# CTHT_0033130 (DUF1014-domain-containing protein) in Chaetomium thermophilum

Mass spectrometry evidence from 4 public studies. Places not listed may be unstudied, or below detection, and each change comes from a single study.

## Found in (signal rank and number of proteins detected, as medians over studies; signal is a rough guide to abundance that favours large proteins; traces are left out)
cultured cells [#1100 of 5000 (1 study)]
mycelium [#2200 of 3700 (1 study)]

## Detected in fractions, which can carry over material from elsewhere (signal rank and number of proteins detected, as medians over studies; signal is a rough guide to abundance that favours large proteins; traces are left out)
cultured cells, high-molecular-weight SEC fractions [#730 of 3000 (1 study)]

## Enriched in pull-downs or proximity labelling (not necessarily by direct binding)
ribosome-pellet fraction of anti-FLAG pull-downs from Chaetomium thermophilum membranes | SND3-TwinStrep/CCDC47-FLAG pull-down vs wild-type control pull-down, both in the ribosome-pellet fraction | 2.3x (n=4)